# Conserved ATP/GTP binding protein (SCO1506), Streptomyces coelicolor

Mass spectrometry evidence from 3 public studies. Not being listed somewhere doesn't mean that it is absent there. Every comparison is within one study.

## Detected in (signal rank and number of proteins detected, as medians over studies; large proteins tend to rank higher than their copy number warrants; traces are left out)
- cultured cells — rank 1000 of 1800 (3 studies, 890 to 1100)

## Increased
- 65 h vs 33 h after inoculation (after vs before phosphate depletion) — mycelium of Streptomyces coelicolor M1152 from batch fermentations — 1.8× (n=3)

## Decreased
- M1152 vs M145 at 33 h after inoculation — mycelium of Streptomyces coelicolor M1152 from batch fermentations vs mycelium of Streptomyces coelicolor M145 from batch fermentations — 3.7× (n=3)